# Oryza sativa Long-chain-fatty-acid--CoA ligase (LOC_Os12g04990)

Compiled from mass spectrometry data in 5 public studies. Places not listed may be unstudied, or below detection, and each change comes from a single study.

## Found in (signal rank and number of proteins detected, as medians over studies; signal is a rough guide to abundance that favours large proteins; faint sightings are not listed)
• leaf (Oryza sativa with Magnaporthe oryzae) [no. 640 of 2300 (1 study)]
• seedling [no. 1600 of 4200 (1 study)]
• shoot [no. 1800 of 4300 (1 study)]
• shoot (Oryza sativa with Rhizoctonia solani) [no. 2000 of 4300 (1 study)]
• leaf [no. 2500 of 6200 (3 studies, 1300 to 5200)]